# Free fatty acids in plasma of melanoma-bearing C57BL/6 mice on a high-oleic-acid diet

This is a negative-mode LC-MS measurement of eight free fatty acids in plasma from mice carrying subcutaneous B16F10 melanomas. The mice were fed a high-oleic-acid custom diet and given vehicle by gavage for two weeks. They serve as the control arm of a study testing whether an SCD inhibitor plus dietary oleate restriction restrains melanoma growth.

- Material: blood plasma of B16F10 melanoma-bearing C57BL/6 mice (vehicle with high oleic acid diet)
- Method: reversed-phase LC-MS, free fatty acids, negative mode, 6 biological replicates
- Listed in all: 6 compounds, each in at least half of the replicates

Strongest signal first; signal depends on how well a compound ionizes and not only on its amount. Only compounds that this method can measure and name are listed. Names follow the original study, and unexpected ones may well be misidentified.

| rank | compound |
| --- | --- |
| 1 | FA 18:0 |
| 2 | FA 16:0 |
| 3 | FA 18:1 |
| 4 | FA 18:2 |
| 5 | FA 16:1 |
| 6 | FA 18:3 |

Stearic (18:0), palmitic (16:0), oleic (18:1) and linoleic (18:2) acids dominate, with much smaller signals for palmitoleic acid and polyunsaturated C16 species. Palmitate and stearate are also common laboratory background contaminants, so their free-acid signals may be somewhat inflated. The six replicates appear to be duplicate measurements of three mice.